== Equus caballus tubulin, alpha 8 (TUBA8) ==

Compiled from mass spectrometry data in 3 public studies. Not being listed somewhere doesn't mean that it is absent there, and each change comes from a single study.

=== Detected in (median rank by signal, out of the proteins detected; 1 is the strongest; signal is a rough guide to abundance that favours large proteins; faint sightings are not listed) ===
left ventricle  #360 of 3600 (2 studies, 300 to 420)
right ventricle  #590 of 4600 (1 study)
left atrium  #690 of 3100 (3 studies, 460 to 1300)
right atrium  #840 of 3900 (2 studies, 480 to 1200)